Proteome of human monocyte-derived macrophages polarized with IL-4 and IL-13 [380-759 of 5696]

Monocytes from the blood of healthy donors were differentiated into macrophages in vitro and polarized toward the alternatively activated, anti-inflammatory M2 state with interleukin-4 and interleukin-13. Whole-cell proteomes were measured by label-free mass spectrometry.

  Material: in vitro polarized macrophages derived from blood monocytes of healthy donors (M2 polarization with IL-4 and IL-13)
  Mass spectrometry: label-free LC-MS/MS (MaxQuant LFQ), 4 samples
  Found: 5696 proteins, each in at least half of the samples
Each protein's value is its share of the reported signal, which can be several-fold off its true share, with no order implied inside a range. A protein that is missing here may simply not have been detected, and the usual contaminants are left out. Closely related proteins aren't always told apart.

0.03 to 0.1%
  AARS1, Alanine--tRNA ligase, cytoplasmic
  ABHD12, Lysophosphatidylserine lipase ABHD12
  ACAA2, 3-ketoacyl-CoA thiolase, mitochondrial
  ACADVL, Very long-chain specific acyl-CoA dehydrogenase, mitochondrial
  ACAT1, Acetyl-CoA acetyltransferase, mitochondrial
  ACAT2, Acetyl-CoA acetyltransferase, cytosolic
  ACTR1A, Alpha-centractin
  AIF1, Allograft inflammatory factor 1
  AIFM1, Apoptosis-inducing factor 1, mitochondrial
  AK2, Adenylate kinase 2, mitochondrial
  ANP32A, Acidic leucine-rich nuclear phosphoprotein 32 family member A
  ANXA7, Annexin A7
  AP2A1, AP-2 complex subunit alpha-1
  APMAP, Adipocyte plasma membrane-associated protein
  APOBR, Apolipoprotein B receptor
  APRT, Adenine phosphoribosyltransferase
  ARCN1, Coatomer subunit delta
  ARF4, ADP-ribosylation factor 4
  ARHGAP25, Rho GTPase-activating protein 25
  ARL6IP1, ADP-ribosylation factor-like protein 6-interacting protein 1
  ARL6IP5, PRA1 family protein 3
  ARL8B, ADP-ribosylation factor-like protein 8B
  ARRB1, Beta-arrestin-1
  ATG7, Ubiquitin-like modifier-activating enzyme ATG7
  ATIC, Bifunctional purine biosynthesis protein ATIC
  ATL3, Atlastin-3
  ATOX1, Copper transport protein ATOX1
  ATP5F1C, ATP synthase F(1) complex subunit gamma, mitochondrial
  ATP5PB, ATP synthase peripheral stalk subunit b, mitochondrial
  ATP5PO, ATP synthase peripheral stalk subunit OSCP, mitochondrial
  ATP6V0A1, V-type proton ATPase 116 kDa subunit a 1
  ATP6V0D1, V-type proton ATPase subunit d 1
  ATP6V1G1, V-type proton ATPase subunit G 1
  ATP6V1H, V-type proton ATPase subunit H
  BASP1, Brain acid soluble protein 1
  BLVRA, Biliverdin reductase A
  C1QBP, Complement component 1 Q subcomponent-binding protein, mitochondrial
  CA2, Carbonic anhydrase 2
  CALU, Calumenin
  CAND1, Cullin-associated NEDD8-dissociated protein 1
  CAPN2, Calpain-2 catalytic subunit
  CAPZA2, F-actin-capping protein subunit alpha-2
  CBR1, Carbonyl reductase [NADPH] 1
  CD14, Monocyte differentiation antigen CD14
  CD180, CD180 antigen
  CD59, CD59 glycoprotein
  CD9, CD9 antigen
  CLTA, Clathrin light chain A
  COLGALT1, Procollagen galactosyltransferase 1
  CORO7, Coronin-7
  COX5A, Cytochrome c oxidase subunit 5A, mitochondrial
  CTSH, Pro-cathepsin H
  CTSL, Procathepsin L
  CYB5R3, NADH-cytochrome b5 reductase 3
  CYRIB, CYFIP-related Rac1 interactor B
  DARS1, Aspartate--tRNA ligase, cytoplasmic
  DBNL, Drebrin-like protein
  DCTN1, Dynactin subunit 1
  DCTN2, Dynactin subunit 2
  DDOST, Dolichyl-diphosphooligosaccharide--protein glycosyltransferase 48 kDa subunit
  DDX39B, Spliceosome RNA helicase DDX39B
  DECR1, 2,4-dienoyl-CoA reductase [(3E)-enoyl-CoA-producing], mitochondrial
  DLD, Dihydrolipoyl dehydrogenase, mitochondrial
  DNM2, Dynamin-2
  DOCK2, Dedicator of cytokinesis protein 2
  ECHS1, Enoyl-CoA hydratase, mitochondrial
  EEA1, Early endosome antigen 1
  EHD1, EH domain-containing protein 1
  EIF2S1, Eukaryotic translation initiation factor 2 subunit 1
  EIF2S3/EIF2S3B, Eukaryotic translation initiation factor 2 subunit 3
  EIF3B, Eukaryotic translation initiation factor 3 subunit B
  EIF3C/EIF3CL, Eukaryotic translation initiation factor 3 subunit C
  EIF4G1, Eukaryotic translation initiation factor 4 gamma 1
  EPB41L3, Band 4.1-like protein 3
  EPHX1, Epoxide hydrolase 1
  ERAP1, Endoplasmic reticulum aminopeptidase 1
  ERO1A, ERO1-like protein alpha
  ESD, S-formylglutathione hydrolase
  EZR, Ezrin
  FH, Fumarate hydratase, mitochondrial
  FKBP15, FK506-binding protein 15
  FKBP1A, Peptidyl-prolyl cis-trans isomerase FKBP1A
  FLII, Protein flightless-1 homolog
  FMNL1, Formin-like protein 1
  G3BP1, Ras GTPase-activating protein-binding protein 1
  GARS1, Glycine--tRNA ligase
  GCN1, Stalled ribosome sensor GCN1
  GLRX, Glutaredoxin-1
  GNB1, Guanine nucleotide-binding protein G(I)/G(S)/G(T) subunit beta-1
  GNB2, Guanine nucleotide-binding protein G(I)/G(S)/G(T) subunit beta-2
  GNPDA1, Glucosamine-6-phosphate deaminase 1
  GPD2, Glycerol-3-phosphate dehydrogenase, mitochondrial
  GSTK1, Glutathione S-transferase kappa 1
  H2AZ2/H2AZ1, Histone H2A.V
  H2BC14/H2BC15/H2BC9/…, Histone H2B type 1-M
  HCK, Tyrosine-protein kinase HCK
  HDLBP, Vigilin
  HEBP1, Heme-binding protein 1
  HINT1, Adenosine 5'-monophosphoramidase HINT1
  HLA-B, HLA class I histocompatibility antigen, B alpha chain
  HLA-DMB, HLA class II histocompatibility antigen, DM beta chain
  HLA-DPA1, HLA class II histocompatibility antigen, DP alpha 1 chain
  HMGB2, High mobility group protein B2
  HMOX1, Heme oxygenase 1
  HNRNPF, Heterogeneous nuclear ribonucleoprotein F
  HNRNPUL2, Heterogeneous nuclear ribonucleoprotein U-like protein 2
  HSD17B10, 3-hydroxyacyl-CoA dehydrogenase type-2
  IARS1, Isoleucine--tRNA ligase, cytoplasmic
  ICAM1, Intercellular adhesion molecule 1
  IFI16, Gamma-interferon-inducible protein 16
  IL4I1, L-amino-acid oxidase
  ILK, Scaffold protein ILK
  IMMT, MICOS complex subunit MIC60
  KARS1, Lysine--tRNA ligase
  KHSRP, Far upstream element-binding protein 2
  KIF5B, Kinesin-1 heavy chain
  KTN1, Kinectin
  LACTB, Serine beta-lactamase-like protein LACTB, mitochondrial
  LAMP2, Lysosome-associated membrane glycoprotein 2
  LGALS9, Galectin-9
  LIMS1, LIM and senescent cell antigen-like-containing domain protein 1
  LIPA, Lysosomal acid lipase/cholesteryl ester hydrolase
  LMAN2, Vesicular integral-membrane protein VIP36
  LRPAP1, Alpha-2-macroglobulin receptor-associated protein
  LRRFIP1, Leucine-rich repeat flightless-interacting protein 1
  MACF1, Microtubule actin crosslinking factor 1
  MAOA, Amine oxidase [flavin-containing] A
  MAP4, Microtubule-associated protein 4
  MAPRE1, Microtubule-associated protein RP/EB family member 1
  MATR3, Matrin-3
  ME2, NAD-dependent malic enzyme, mitochondrial
  MGLL, Monoglyceride lipase
  MGST3, Glutathione S-transferase 3, mitochondrial
  MICAL1, [F-actin]-monooxygenase MICAL1
  MNDA, Myeloid cell nuclear differentiation antigen
  MOB4, MOB-like protein phocein
  MTHFD1, C-1-tetrahydrofolate synthase, cytoplasmic
  MYO1G, Unconventional myosin-Ig
  MYO5A, Unconventional myosin-Va
  NAGA, Alpha-N-acetylgalactosaminidase
  NANS, N-acetylneuraminate-9-phosphate synthase
  NAPA, Alpha-soluble NSF attachment protein
  NARS1, Asparagine--tRNA ligase, cytoplasmic
  NCEH1, Neutral cholesterol ester hydrolase 1
  NCF4, Neutrophil cytosol factor 4
  NIBAN2, Protein Niban 2
  NNT, NAD(P) transhydrogenase, mitochondrial
  NUCB1, Nucleobindin-1
  OGDH, 2-oxoglutarate dehydrogenase complex component E1
  OSTF1, Osteoclast-stimulating factor 1
  OTUB1, Ubiquitin thioesterase OTUB1
  PA2G4, Proliferation-associated protein 2G4
  PAK2, Serine/threonine-protein kinase PAK 2
  PGLS, 6-phosphogluconolactonase
  PGM2, Phosphopentomutase
  PHB1, Prohibitin 1
  PHB2, Prohibitin-2
  PI4K2A, Phosphatidylinositol 4-kinase type 2-alpha
  PICALM, Phosphatidylinositol-binding clathrin assembly protein
  PLBD2, Putative phospholipase B-like 2
  PLD3, 5'-3' exonuclease PLD3
  PNP, Purine nucleoside phosphorylase
  POR, NADPH--cytochrome P450 reductase
  PRDX5, Peroxiredoxin-5, mitochondrial
  PRKACA, cAMP-dependent protein kinase catalytic subunit alpha
  PRKCD, Protein kinase C delta type
  PRPF8, Pre-mRNA-processing-splicing factor 8
  PSMA3, Proteasome subunit alpha type-3
  PSMA5, Proteasome subunit alpha type-5
  PSMA6, Proteasome subunit alpha type-6
  PSMA7, Proteasome subunit alpha type-7
  PSMB1, Proteasome subunit beta type-1
  PSMB2, Proteasome subunit beta type-2
  PSMD1, 26S proteasome non-ATPase regulatory subunit 1
  PSMD11, 26S proteasome non-ATPase regulatory subunit 11
  PSMD3, 26S proteasome non-ATPase regulatory subunit 3
  PTGES3, Prostaglandin E synthase 3
  PTPRE, Receptor-type tyrosine-protein phosphatase epsilon
  PYCARD, Apoptosis-associated speck-like protein containing a CARD
  QARS1, Glutamine--tRNA ligase
  RAB10, Ras-related protein Rab-10
  RAB11B, Ras-related protein Rab-11B
  RAB14, Ras-related protein Rab-14
  RAB2A, Ras-related protein Rab-2A
  RAB32, Ras-related protein Rab-32
  RAB6A, Ras-related protein Rab-6A
  RAC1/RAC3, Ras-related C3 botulinum toxin substrate 1
  RARS1, Arginine--tRNA ligase, cytoplasmic
  RECQL, ATP-dependent DNA helicase Q1
  REEP5, Receptor expression-enhancing protein 5
  RPL10A, Large ribosomal subunit protein uL1
  RPL11, Large ribosomal subunit protein uL5
  RPL12, Large ribosomal subunit protein uL11
  RPL13, Large ribosomal subunit protein eL13
  RPL14, Large ribosomal subunit protein eL14
  RPL15, Large ribosomal subunit protein eL15
  RPL17, Large ribosomal subunit protein uL22
  RPL18, Large ribosomal subunit protein eL18
  RPL18A, Large ribosomal subunit protein eL20
  RPL23A, Large ribosomal subunit protein uL23
  RPL27, Large ribosomal subunit protein eL27
  RPL27A, Large ribosomal subunit protein uL15
  RPL30, Large ribosomal subunit protein eL30
  RPL32, Large ribosomal subunit protein eL32
  RPL8, Large ribosomal subunit protein uL2
  RPL9, Large ribosomal subunit protein uL6
  RPS10
  RPS13, Small ribosomal subunit protein uS15
  RPS14, Small ribosomal subunit protein uS11
  RPS15, Small ribosomal subunit protein uS19
  RPS16, Small ribosomal subunit protein uS9
  RPS17, Small ribosomal subunit protein eS17
  RPS18, Small ribosomal subunit protein uS13
  RPS19, Small ribosomal subunit protein eS19
  RPS20, Small ribosomal subunit protein uS10
  RPS25, Small ribosomal subunit protein eS25
  RPS7, Small ribosomal subunit protein eS7
  RSU1, Ras suppressor protein 1
  S100A10, Protein S100-A10
  SAR1A, Small COPII coat GTPase SAR1A
  SCARB2, Lysosome membrane protein 2
  SCP2, Sterol carrier protein 2
  SCPEP1, Retinoid-inducible serine carboxypeptidase
  SDCBP, Syntenin-1
  SEC22B, Vesicle-trafficking protein SEC22b
  SEPTIN2, Septin-2
  SEPTIN7, Septin-7
  SEPTIN9, Septin-9
  SERPINB1, Leukocyte elastase inhibitor
  SET/SETSIP, Protein SET
  SGPL1, Sphingosine-1-phosphate lyase 1
  SH3BGRL, Adapter SH3BGRL
  SHTN1, Shootin-1
  SLC25A24, Mitochondrial adenyl nucleotide antiporter SLC25A24
  SNRNP200, U5 small nuclear ribonucleoprotein 200 kDa helicase
  SNX1, Sorting nexin-1
  SNX3, Sorting nexin-3
  SNX5, Sorting nexin-5
  SOD1, Superoxide dismutase [Cu-Zn]
  SPTAN1, Spectrin alpha chain, non-erythrocytic 1
  SRSF3, Serine/arginine-rich splicing factor 3
  ST13/ST13P4/ST13P5, Hsc70-interacting protein
  SWAP70, Switch-associated protein 70
  SYK, Tyrosine-protein kinase SYK
  SYNCRIP, Heterogeneous nuclear ribonucleoprotein Q
  TBXAS1, Thromboxane-A synthase
  TCIRG1, V-type proton ATPase 116 kDa subunit a 3
  TMOD3, Tropomodulin-3
  TMSB10, Thymosin beta-10
  TNS3, Tensin-3
  TPD52L2, Tumor protein D54
  TPP2, Tripeptidyl-peptidase 2
  TRIM25, E3 ubiquitin/ISG15 ligase TRIM25
  TRIM28, Transcription intermediary factor 1-beta
  TSPO, Translocator protein
  TXNDC5, Thioredoxin domain-containing protein 5
  UAP1L1, UDP-N-acetylhexosamine pyrophosphorylase-like protein 1
  USO1, General vesicular transport factor p115
  VAPA, Vesicle-associated membrane protein-associated protein A
  VARS1, Valine--tRNA ligase
  VASP, Vasodilator-stimulated phosphoprotein
  VDAC2, Non-selective voltage-gated ion channel VDAC2
  VDAC3, Non-selective voltage-gated ion channel VDAC3
  VPS13C, Intermembrane lipid transfer protein VPS13C
  VPS26A, Vacuolar protein sorting-associated protein 26A
  VPS29, Vacuolar protein sorting-associated protein 29
  XPO1, Exportin-1
  YARS1, Tyrosine--tRNA ligase, cytoplasmic
  YWHAH, 14-3-3 protein eta
  YWHAQ, 14-3-3 protein theta
  ZYX, Zyxin

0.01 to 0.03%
  ABI1, Abl interactor 1
  ACE, Angiotensin-converting enzyme
  ACO1, Cytoplasmic aconitate hydratase
  ACSL4, Long-chain-fatty-acid--CoA ligase 4
  ADH5, Alcohol dehydrogenase class-3
  AHCYL1, S-adenosylhomocysteine hydrolase-like protein 1
  ALDH16A1, Aldehyde dehydrogenase family 16 member A1
  AP3B1, AP-3 complex subunit beta-1
  ARHGAP1, Rho GTPase-activating protein 1
  ATP5PD, ATP synthase peripheral stalk subunit d, mitochondrial
  BID, BH3-interacting domain death agonist
  CACYBP, Calcyclin-binding protein
  CASP1, Caspase-1
  CAST, Calpastatin
  CLIC4, Chloride intracellular channel protein 4
  COMT, Catechol O-methyltransferase
  COPE, Coatomer subunit epsilon
  COX4I1, Cytochrome c oxidase subunit 4 isoform 1, mitochondrial
  CPM, Carboxypeptidase M
  CPPED1, Serine/threonine-protein phosphatase CPPED1
  CPT2, Carnitine O-palmitoyltransferase 2, mitochondrial
  CSDE1, Cold shock domain-containing protein E1
  CSE1L, Exportin-2
  CYBA, Cytochrome b-245 light chain
  CYCS, Cytochrome c
  CYP27A1, Sterol 26-hydroxylase, mitochondrial
  DAB2, Disabled homolog 2
  DDX1, ATP-dependent RNA helicase DDX1
  DDX5, Probable ATP-dependent RNA helicase DDX5
  EEF1B2, Elongation factor 1-beta
  EIF3L, Eukaryotic translation initiation factor 3 subunit L
  EIF4A3, Eukaryotic initiation factor 4A-III
  ETFA, Electron transfer flavoprotein subunit alpha, mitochondrial
  EVL, Ena/VASP-like protein
  FAH, Fumarylacetoacetase
  FDPS, Farnesyl pyrophosphate synthase
  FLNB, Filamin-B
  FTL, Ferritin light chain
  GLIPR2, Golgi-associated plant pathogenesis-related protein 1
  GLO1, Lactoylglutathione lyase
  GLOD4, Glyoxalase domain-containing protein 4
  GLUL, Glutamine synthetase
  GMFG, Glia maturation factor gamma
  GOT2, Aspartate aminotransferase, mitochondrial
  GPX4, Phospholipid hydroperoxide glutathione peroxidase GPX4
  GSPT1, Eukaryotic peptide chain release factor GTP-binding subunit ERF3A
  HSPE1, 10 kDa heat shock protein, mitochondrial
  LONP1, Lon protease homolog, mitochondrial
  LPXN, Leupaxin
  LRRC59, Leucine-rich repeat-containing protein 59
  M6PR, Cation-dependent mannose-6-phosphate receptor
  MAP2K1, Dual specificity mitogen-activated protein kinase kinase 1
  MAT2B, Methionine adenosyltransferase 2 subunit beta
  MMP9, Matrix metalloproteinase-9
  MTCH2, Mitochondrial carrier homolog 2
  MX1, Interferon-induced GTP-binding protein Mx1
  MYO9B, Unconventional myosin-IXb
  NACA, Nascent polypeptide-associated complex subunit alpha
  NLN, Neurolysin, mitochondrial
  PACSIN2, Protein kinase C and casein kinase substrate in neurons protein 2
  PAFAH1B1, Platelet-activating factor acetylhydrolase IB subunit beta
  PCMT1, Protein-L-isoaspartate(D-aspartate) O-methyltransferase
  PEA15, Astrocytic phosphoprotein PEA-15
  PITPNA, Phosphatidylinositol transfer protein alpha isoform
  PLEKHO2, Pleckstrin homology domain-containing family O member 2
  PPT1, Palmitoyl-protein thioesterase 1
  PSMA2, Proteasome subunit alpha type-2
  PSMA4, Proteasome subunit alpha type-4
  PSMB8, Proteasome subunit beta type-8
  PSMC1, 26S proteasome regulatory subunit 4
  PSMC2, 26S proteasome regulatory subunit 7
  PSMC3, 26S proteasome regulatory subunit 6A
  PSMC4, 26S proteasome regulatory subunit 6B
  PSMC5, 26S proteasome regulatory subunit 8
  PSMC6, 26S proteasome regulatory subunit 10B
  PSMD13, 26S proteasome non-ATPase regulatory subunit 13
  PSMD6, 26S proteasome non-ATPase regulatory subunit 6
  RAP2B, Ras-related protein Rap-2b
  RENBP, N-acylglucosamine 2-epimerase
  RNASET2, Ribonuclease T2
  RPL13A, Large ribosomal subunit protein uL13
  RPL21, Large ribosomal subunit protein eL21
  RPL23, Large ribosomal subunit protein uL14
  RPL29, Large ribosomal subunit protein eL29
  RPLP1, Large ribosomal subunit protein P1
  RPS6, Small ribosomal subunit protein eS6
  RPS6KA1, Ribosomal protein S6 kinase alpha-1
  RTCB, RNA-splicing ligase RtcB homolog
  SDHA, Succinate dehydrogenase [ubiquinone] flavoprotein subunit, mitochondrial
  SEC31A, Protein transport protein Sec31A
  SEPTIN11, Septin-11
  SERPINB9, Serpin B9
  SF3B1, Splicing factor 3B subunit 1
  SHMT2, Serine hydroxymethyltransferase, mitochondrial
  SIRPA, Tyrosine-protein phosphatase non-receptor type substrate 1
  SMS, Spermine synthase
  SNX6, Sorting nexin-6
  SPTBN1, Spectrin beta chain, non-erythrocytic 1
  SRSF1, Serine/arginine-rich splicing factor 1
  SSB, Lupus La protein
  STK10, Serine/threonine-protein kinase 10
  STOM, Stomatin
  SULT1A1/SULT1A2, Sulfotransferase 1A1
  TECR, Very-long-chain enoyl-CoA reductase
  TMED10, Transmembrane emp24 domain-containing protein 10
  TUBA1A/TUBA3D/TUBA3C, Tubulin alpha-1A chain
  UBR4, E3 ubiquitin-protein ligase UBR4
  USP5, Ubiquitin carboxyl-terminal hydrolase 5
  YBX1, Y-box-binding protein 1